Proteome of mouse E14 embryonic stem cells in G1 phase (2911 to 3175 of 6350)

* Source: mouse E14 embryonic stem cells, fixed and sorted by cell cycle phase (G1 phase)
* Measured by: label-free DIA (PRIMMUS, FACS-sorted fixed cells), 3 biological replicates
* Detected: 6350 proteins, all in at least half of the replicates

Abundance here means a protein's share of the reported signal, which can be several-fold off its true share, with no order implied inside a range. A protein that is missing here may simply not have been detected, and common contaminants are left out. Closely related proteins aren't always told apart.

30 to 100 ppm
{"symbol": "Acsl3", "name": "Fatty acid CoA ligase Acsl3"}
{"symbol": "Add1", "name": "Alpha-adducin"}
{"symbol": "Aldh6a1", "name": "Methylmalonate-semialdehyde/malonate-semialdehyde dehydrogenase [acylating], mitochondrial"}
{"symbol": "Amdhd2", "name": "N-acetylglucosamine-6-phosphate deacetylase"}
{"symbol": "Anapc2", "name": "Anaphase-promoting complex subunit 2"}
{"symbol": "Ap3m1", "name": "AP-3 complex subunit mu-1"}
{"symbol": "Apeh", "name": "Acylamino-acid-releasing enzyme"}
{"symbol": "Atp13a1", "name": "Endoplasmic reticulum transmembrane helix translocase"}
{"symbol": "Babam1", "name": "BRISC and BRCA1-A complex member 1"}
{"symbol": "Bag1", "name": "BAG family molecular chaperone regulator 1"}
{"symbol": "Bub1b", "name": "Mitotic checkpoint serine/threonine-protein kinase BUB1 beta"}
{"symbol": "Capn1", "name": "Calpain-1 catalytic subunit"}
{"symbol": "Capns1", "name": "Calpain small subunit 1"}
{"symbol": "Ccnl2", "name": "Cyclin-L2"}
{"symbol": "Cdc26", "name": "Anaphase-promoting complex subunit CDC26"}
{"symbol": "Cdc40", "name": "Pre-mRNA-processing factor 17"}
{"symbol": "Cdca5", "name": "Sororin"}
{"symbol": "Cdkn2aipnl", "name": "CDKN2AIP N-terminal-like protein"}
{"symbol": "Chka", "name": "Choline kinase alpha"}
{"symbol": "Chp1", "name": "Calcineurin B homologous protein 1"}
{"symbol": "Cks1b", "name": "Cyclin-dependent kinases regulatory subunit 1"}
{"symbol": "Cmc2", "name": "COX assembly mitochondrial protein 2 homolog"}
{"symbol": "Cmss1", "name": "Protein CMSS1"}
{"symbol": "Cpt1a", "name": "Carnitine O-palmitoyltransferase 1, liver isoform"}
{"symbol": "Crlf3", "name": "Cytokine receptor-like factor 3"}
{"symbol": "Ctcf", "name": "Transcriptional repressor CTCF"}
{"symbol": "Ctps2", "name": "CTP synthase 2"}
{"symbol": "Cwc25", "name": "Pre-mRNA-splicing factor CWC25 homolog"}
{"symbol": "Dazl", "name": "Deleted in azoospermia-like"}
{"symbol": "Dbt", "name": "Lipoamide acyltransferase component of branched-chain alpha-keto acid dehydrogenase complex, mitochondrial"}
{"symbol": "Dcaf8", "name": "DDB1- and CUL4-associated factor 8"}
{"symbol": "Dcp1a", "name": "mRNA-decapping enzyme 1A"}
{"symbol": "Ddx55", "name": "ATP-dependent RNA helicase DDX55"}
{"symbol": "Derl1", "name": "Derlin-1"}
{"symbol": "Dna2", "name": "DNA replication ATP-dependent helicase/nuclease DNA2"}
{"symbol": "Dnajc17", "name": "DnaJ homolog subfamily C member 17"}
{"symbol": "Dock1", "name": "Dedicator of cytokinesis protein 1"}
{"symbol": "Dpysl2", "name": "Dihydropyrimidinase-related protein 2"}
{"symbol": "Dync2i1", "name": "Cytoplasmic dynein 2 intermediate chain 1"}
{"symbol": "Ebp", "name": "3-beta-hydroxysteroid-Delta(8),Delta(7)-isomerase"}
{"symbol": "Eif2s3y", "name": "Eukaryotic translation initiation factor 2 subunit 3, Y-linked"}
{"symbol": "Epb41", "name": "Protein 4.1"}
{"symbol": "Eral1", "name": "GTPase Era, mitochondrial"}
{"symbol": "Exosc1", "name": "Exosome complex component CSL4"}
{"symbol": "Eya3", "name": "Protein phosphatase EYA3"}
{"symbol": "FAM120A", "name": "Constitutive coactivator of PPAR-gamma-like protein 1"}
{"symbol": "Gaa", "name": "Lysosomal alpha-glucosidase"}
{"symbol": "Gimap8", "name": "GTPase IMAP family member 8"}
{"symbol": "Golga5", "name": "Golgin subfamily A member 5"}
{"symbol": "Gpkow", "name": "G-patch domain and KOW motifs-containing protein"}
{"symbol": "Grk2", "name": "Beta-adrenergic receptor kinase 1"}
{"symbol": "Gstp2", "name": "Glutathione S-transferase P 2"}
{"symbol": "Hp1bp3", "name": "Heterochromatin protein 1-binding protein 3"}
{"symbol": "Hrob", "name": "Homologous recombination OB-fold protein"}
{"symbol": "Hs2st1", "name": "Heparan sulfate 2-O-sulfotransferase 1"}
{"symbol": "Hspb8", "name": "Heat shock protein beta-8"}
{"symbol": "Ifrd2", "name": "Interferon-related developmental regulator 2"}
{"symbol": "Ints14", "name": "Integrator complex subunit 14"}
{"symbol": "Ipo8", "name": "Importin-8"}
{"symbol": "Irf2bp1", "name": "Interferon regulatory factor 2-binding protein 1"}
{"symbol": "Isca2", "name": "Iron-sulfur cluster assembly 2 homolog, mitochondrial"}
{"symbol": "Kif4", "name": "Chromosome-associated kinesin KIF4"}
{"symbol": "Ldah", "name": "Lipid droplet-associated hydrolase"}
{"symbol": "Ldb1", "name": "LIM domain-binding protein 1"}
{"symbol": "Luzp1", "name": "Leucine zipper protein 1"}
{"symbol": "Lztfl1", "name": "Leucine zipper transcription factor-like protein 1"}
{"symbol": "Maea", "name": "E3 ubiquitin-protein transferase MAEA"}
{"symbol": "Mars2", "name": "Methionine--tRNA ligase, mitochondrial"}
{"symbol": "Med1", "name": "Mediator of RNA polymerase II transcription subunit 1"}
{"symbol": "Med15", "name": "Mediator of RNA polymerase II transcription subunit 15"}
{"symbol": "Mepce", "name": "7SK snRNA methylphosphate capping enzyme"}
{"symbol": "Mgme1", "name": "Mitochondrial genome maintenance exonuclease 1"}
{"symbol": "Mms22l", "name": "Protein MMS22-like"}
{"symbol": "Mogs", "name": "Mannosyl-oligosaccharide glucosidase"}
{"symbol": "Mre11", "name": "Double-strand break repair protein MRE11"}
{"symbol": "Mrpl27", "name": "Large ribosomal subunit protein bL27m"}
{"symbol": "Mrpl34", "name": "Large ribosomal subunit protein bL34m"}
{"symbol": "Mrpl48", "name": "Large ribosomal subunit protein mL48"}
{"symbol": "Mrps2", "name": "Small ribosomal subunit protein uS2m"}
{"symbol": "Mrps21", "name": "Small ribosomal subunit protein bS21m"}
{"symbol": "Mtor", "name": "Serine/threonine-protein kinase mTOR"}
{"symbol": "Natd1", "name": "Protein NATD1"}
{"symbol": "Nav1", "name": "Neuron navigator 1"}
{"symbol": "Nbn", "name": "Nibrin"}
{"symbol": "Ndc1", "name": "Nucleoporin NDC1"}
{"symbol": "Ngrn", "name": "Neugrin"}
{"symbol": "Nrf1", "name": "Nuclear respiratory factor 1"}
{"symbol": "Nup210", "name": "Nuclear pore membrane glycoprotein 210"}
{"symbol": "Otud6b", "name": "Deubiquitinase OTUD6B"}
{"symbol": "Pdrg1", "name": "p53 and DNA damage-regulated protein 1"}
{"symbol": "Pelo", "name": "Protein pelota homolog"}
{"symbol": "Pepd", "name": "Xaa-Pro dipeptidase"}
{"symbol": "Pgm2", "name": "Phosphopentomutase"}
{"symbol": "Pisd", "name": "Phosphatidylserine decarboxylase proenzyme, mitochondrial"}
{"symbol": "Pmf1", "name": "Polyamine-modulated factor 1"}
{"symbol": "Ppig", "name": "Peptidyl-prolyl cis-trans isomerase G"}
{"symbol": "Ppil2", "name": "RING-type E3 ubiquitin-protein ligase PPIL2"}
{"symbol": "Ppm1f", "name": "Protein phosphatase 1F"}
{"symbol": "Ppp6r1", "name": "Serine/threonine-protein phosphatase 6 regulatory subunit 1"}
{"symbol": "Prkaa1", "name": "5'-AMP-activated protein kinase catalytic subunit alpha-1"}
{"symbol": "Prrc2b", "name": "Protein PRRC2B"}
{"symbol": "Psmd10", "name": "26S proteasome non-ATPase regulatory subunit 10"}
{"symbol": "Ptdss2", "name": "Phosphatidylserine synthase 2"}
{"symbol": "Ptgr1", "name": "Prostaglandin reductase 1"}
{"symbol": "Ptk2", "name": "Focal adhesion kinase 1"}
{"symbol": "Ptpmt1", "name": "Phosphatidylglycerophosphatase and protein-tyrosine phosphatase 1"}
{"symbol": "Purb", "name": "Transcriptional regulator protein Pur-beta"}
{"symbol": "Pwwp3a", "name": "PWWP domain-containing DNA repair factor 3A"}
{"symbol": "Q3TQI7", "name": "Splicing factor C9orf78 homolog"}
{"symbol": "Rab23", "name": "Ras-related protein Rab-23"}
{"symbol": "Rab3gap2", "name": "Rab3 GTPase-activating protein non-catalytic subunit"}
{"symbol": "Rad51ap1", "name": "RAD51-associated protein 1"}
{"symbol": "Ranbp9", "name": "Ran-binding protein 9"}
{"symbol": "Rdh11", "name": "Retinol dehydrogenase 11"}
{"symbol": "Reps1", "name": "RalBP1-associated Eps domain-containing protein 1"}
{"symbol": "Rheb", "name": "GTP-binding protein Rheb"}
{"symbol": "Riok1", "name": "Serine/threonine-protein kinase RIO1"}
{"symbol": "Rnf216", "name": "E3 ubiquitin-protein ligase RNF216"}
{"symbol": "Rock2", "name": "Rho-associated protein kinase 2"}
{"symbol": "Rprd2", "name": "Regulation of nuclear pre-mRNA domain-containing protein 2"}
{"symbol": "Rrn3", "name": "RNA polymerase I-specific transcription initiation factor RRN3"}
{"symbol": "Setd1a", "name": "Histone-lysine N-methyltransferase SETD1A"}
{"symbol": "Sfswap", "name": "Splicing factor, suppressor of white-apricot homolog"}
{"symbol": "Shq1", "name": "Protein SHQ1 homolog"}
{"symbol": "Skic3", "name": "Superkiller complex protein 3"}
{"symbol": "Slc25a12", "name": "Electrogenic aspartate/glutamate antiporter SLC25A12, mitochondrial"}
{"symbol": "Slc7a1", "name": "High affinity cationic amino acid transporter 1"}
{"symbol": "Slc7a6os", "name": "Probable RNA polymerase II nuclear localization protein SLC7A6OS"}
{"symbol": "Snap29", "name": "Synaptosomal-associated protein 29"}
{"symbol": "Snapin", "name": "SNARE-associated protein Snapin"}
{"symbol": "Spats2", "name": "Spermatogenesis-associated serine-rich protein 2"}
{"symbol": "Spen", "name": "Msx2-interacting protein"}
{"symbol": "Ssr3", "name": "Translocon-associated protein subunit gamma"}
{"symbol": "Stn1", "name": "CST complex subunit STN1"}
{"symbol": "Suds3", "name": "Sin3 histone deacetylase corepressor complex component SDS3"}
{"symbol": "Surf2", "name": "Surfeit locus protein 2"}
{"symbol": "Tbcd", "name": "Tubulin-specific chaperone D"}
{"symbol": "Tcf25", "name": "Ribosome quality control complex subunit TCF25"}
{"symbol": "Tgs1", "name": "Trimethylguanosine synthase"}
{"symbol": "Ticrr", "name": "Treslin"}
{"symbol": "Tln2", "name": "Talin-2"}
{"symbol": "Tmem209", "name": "Transmembrane protein 209"}
{"symbol": "Tmem263", "name": "Transmembrane protein 263"}
{"symbol": "Trmt5", "name": "tRNA (guanine(37)-N(1))-methyltransferase"}
{"symbol": "Trrap", "name": "Transformation/transcription domain-associated protein"}
{"symbol": "Txlng", "name": "Gamma-taxilin"}
{"symbol": "Ube3c", "name": "Ubiquitin-protein ligase E3C"}
{"symbol": "Ubxn4", "name": "UBX domain-containing protein 4"}
{"symbol": "Usp22", "name": "Ubiquitin carboxyl-terminal hydrolase 22"}
{"symbol": "Vcpip1", "name": "Deubiquitinating protein VCPIP1"}
{"symbol": "Vps18", "name": "Vacuolar protein sorting-associated protein 18 homolog"}
{"symbol": "Washc2", "name": "WASH complex subunit 2"}
{"symbol": "Wdr70", "name": "WD repeat-containing protein 70"}
{"symbol": "Wrap53", "name": "Telomerase Cajal body protein 1"}
{"symbol": "Yes1", "name": "Tyrosine-protein kinase Yes"}
{"symbol": "Yif1b", "name": "Protein YIF1B"}
{"symbol": "Ythdc2", "name": "3'-5' RNA helicase YTHDC2"}
{"symbol": "Zfp809", "name": "Zinc finger protein 809"}
{"symbol": "Znf24", "name": "Zinc finger protein 24"}
{"symbol": "Znf512", "name": "Zinc finger protein 512"}
{"symbol": "Zwilch", "name": "Protein zwilch homolog"}

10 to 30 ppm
{"gene": "Abcd3", "name": "ATP-binding cassette sub-family D member 3"}
{"gene": "Agap3", "name": "Arf-GAP with GTPase, ANK repeat and PH domain-containing protein 3"}
{"gene": "Akirin2", "name": "Akirin-2"}
{"gene": "Arhgap17", "name": "Rho GTPase-activating protein 17"}
{"gene": "Arhgap32", "name": "Rho GTPase-activating protein 32"}
{"gene": "Arl5a", "name": "ADP-ribosylation factor-like protein 5A"}
{"gene": "Asl", "name": "Argininosuccinate lyase"}
{"gene": "Baz2b", "name": "Bromodomain adjacent to zinc finger domain protein 2B"}
{"gene": "Ccdc47", "name": "PAT complex subunit CCDC47"}
{"gene": "Ccnt1", "name": "Cyclin-T1"}
{"gene": "Cenph", "name": "Centromere protein H"}
{"gene": "Churc1", "name": "Protein Churchill"}
{"gene": "Col12a1", "name": "Collagen alpha-1(XII) chain"}
{"gene": "Commd10", "name": "COMM domain-containing protein 10"}
{"gene": "Csk", "name": "Tyrosine-protein kinase CSK"}
{"gene": "Dbn1", "name": "Drebrin"}
{"gene": "Dcp2", "name": "m7GpppN-mRNA hydrolase"}
{"gene": "Ddx3y", "name": "ATP-dependent RNA helicase DDX3Y"}
{"gene": "Decr1", "name": "2,4-dienoyl-CoA reductase [(3E)-enoyl-CoA-producing], mitochondrial"}
{"gene": "Dennd10", "name": "DENN domain-containing protein 10"}
{"gene": "Dnajc24", "name": "DnaJ homolog subfamily C member 24"}
{"gene": "Ell", "name": "RNA polymerase II elongation factor ELL"}
{"gene": "Emc2", "name": "ER membrane protein complex subunit 2"}
{"gene": "Epb41l3", "name": "Band 4.1-like protein 3"}
{"gene": "Fads1", "name": "Acyl-CoA (8-3)-desaturase"}
{"gene": "Fam114a2", "name": "Protein FAM114A2"}
{"gene": "Fam3c", "name": "Protein FAM3C"}
{"gene": "Foxk1", "name": "Forkhead box protein K1"}
{"gene": "Gadd45gip1", "name": "Large ribosomal subunit protein mL64"}
{"gene": "Galnt7", "name": "N-acetylgalactosaminyltransferase 7"}
{"gene": "Gmppa", "name": "Mannose-1-phosphate guanylyltransferase regulatory subunit alpha"}
{"gene": "Gpn3", "name": "GPN-loop GTPase 3"}
{"gene": "H1-0", "name": "Histone H1.0"}
{"gene": "Hmgb3", "name": "High mobility group protein B3"}
{"gene": "Hscb", "name": "Iron-sulfur cluster co-chaperone protein HscB"}
{"gene": "Htra2", "name": "Serine protease HTRA2, mitochondrial"}
{"gene": "Ints4", "name": "Integrator complex subunit 4"}
{"gene": "Itga9", "name": "Integrin alpha-9"}
{"gene": "Kdm4b", "name": "Lysine-specific demethylase 4B"}
{"gene": "Kif20a", "name": "Kinesin-like protein KIF20A"}
{"gene": "Kti12", "name": "Protein KTI12 homolog"}
{"gene": "Mapk7", "name": "Mitogen-activated protein kinase 7"}
{"gene": "Melk", "name": "Maternal embryonic leucine zipper kinase"}
{"gene": "Mon2", "name": "Protein MON2 homolog"}
{"gene": "Myo1b", "name": "Unconventional myosin-Ib"}
{"gene": "Nt5c", "name": "5'(3')-deoxyribonucleotidase, cytosolic type"}
{"gene": "Osbpl11", "name": "Oxysterol-binding protein-related protein 11"}
{"gene": "Oxct1", "name": "Succinyl-CoA:3-ketoacid coenzyme A transferase 1, mitochondrial"}
{"gene": "Pcf11", "name": "Pre-mRNA cleavage complex 2 protein Pcf11"}
{"gene": "Pcid2", "name": "PCI domain-containing protein 2"}
{"gene": "Pi4k2a", "name": "Phosphatidylinositol 4-kinase type 2-alpha"}
{"gene": "Pigs", "name": "GPI-anchor transamidase component PIGS"}
{"gene": "Pip4k2b", "name": "Phosphatidylinositol 5-phosphate 4-kinase type-2 beta"}
{"gene": "Plekhg2", "name": "Pleckstrin homology domain-containing family G member 2"}
{"gene": "Plpbp", "name": "Pyridoxal phosphate homeostasis protein"}
{"gene": "Pnisr", "name": "Arginine/serine-rich protein PNISR"}
{"gene": "Pnkp", "name": "Bifunctional polynucleotide phosphatase/kinase"}
{"gene": "Pole4", "name": "DNA polymerase epsilon subunit 4"}
{"gene": "Polr2j", "name": "DNA-directed RNA polymerase II subunit RPB11"}
{"gene": "Polr3e", "name": "DNA-directed RNA polymerase III subunit RPC5"}
{"gene": "Ppp1r35", "name": "Protein phosphatase 1 regulatory subunit 35"}
{"gene": "Prr14", "name": "Proline-rich protein 14"}
{"gene": "Ptp4a1", "name": "Protein tyrosine phosphatase type IVA 1"}
{"gene": "Q5EBG8", "name": "Uncharacterized protein C1orf50 homolog"}
{"gene": "Q6PIU9", "name": "Uncharacterized protein FLJ45252 homolog"}
{"gene": "Qtrt2", "name": "Queuine tRNA-ribosyltransferase accessory subunit 2"}
{"gene": "Rab4a", "name": "Ras-related protein Rab-4A"}
{"gene": "Rest", "name": "RE1-silencing transcription factor"}
{"gene": "Rmdn3", "name": "Regulator of microtubule dynamics protein 3"}
{"gene": "Rnf138", "name": "E3 ubiquitin-protein ligase RNF138"}
{"gene": "Rnf25", "name": "E3 ubiquitin-protein ligase RNF25"}
{"gene": "Rrm2", "name": "Ribonucleoside-diphosphate reductase subunit M2"}
{"gene": "Sar1b", "name": "Small COPII coat GTPase SAR1B"}
{"gene": "Sco1", "name": "Protein SCO1 homolog, mitochondrial"}
{"gene": "Sec62", "name": "Translocation protein SEC62"}
{"gene": "Sema4b", "name": "Semaphorin-4B"}
{"gene": "Sinhcaf", "name": "SIN3-HDAC complex-associated factor"}
{"gene": "Slu7", "name": "Pre-mRNA-splicing factor SLU7"}
{"gene": "Ssbp3", "name": "Single-stranded DNA-binding protein 3"}
{"gene": "Stk38", "name": "Serine/threonine-protein kinase 38"}
{"gene": "Strn4", "name": "Striatin-4"}
{"gene": "Tars2", "name": "Threonine--tRNA ligase, mitochondrial"}
{"gene": "Tbce", "name": "Tubulin-specific chaperone E"}
{"gene": "Terf1", "name": "Telomeric repeat-binding factor 1"}
{"gene": "Tet2", "name": "Methylcytosine dioxygenase TET2"}
{"gene": "Tfdp1", "name": "Transcription factor Dp-1"}
{"gene": "Thada", "name": "tRNA (32-2'-O)-methyltransferase regulator THADA"}
{"gene": "Tmtc3", "name": "Protein O-mannosyl-transferase TMTC3"}
{"gene": "Tpm2", "name": "Tropomyosin beta chain"}
{"gene": "Trim27", "name": "Zinc finger protein RFP"}
{"gene": "Tsen34", "name": "tRNA-splicing endonuclease subunit Sen34"}
{"gene": "Tubgcp2", "name": "Gamma-tubulin complex component 2"}
{"gene": "Ubap1", "name": "Ubiquitin-associated protein 1"}
{"gene": "Uqcrh", "name": "Cytochrome b-c1 complex subunit 6, mitochondrial"}
{"gene": "Usp26", "name": "Ubiquitin carboxyl-terminal hydrolase 26"}
{"gene": "Virma", "name": "Protein virilizer homolog"}
{"gene": "Vma22", "name": "Vacuolar ATPase assembly protein VMA22"}
{"gene": "Vps35l", "name": "VPS35 endosomal protein-sorting factor-like"}
{"gene": "Wbp2", "name": "WW domain-binding protein 2"}
{"gene": "Zc3h13", "name": "Zinc finger CCCH domain-containing protein 13"}
{"gene": "Zc3h4", "name": "Zinc finger CCCH domain-containing protein 4"}
{"gene": "Zgpat", "name": "Zinc finger CCCH-type with G patch domain-containing protein"}
{"gene": "Znf326", "name": "DBIRD complex subunit ZNF326"}
{"gene": "Znf568", "name": "Zinc finger protein 568"}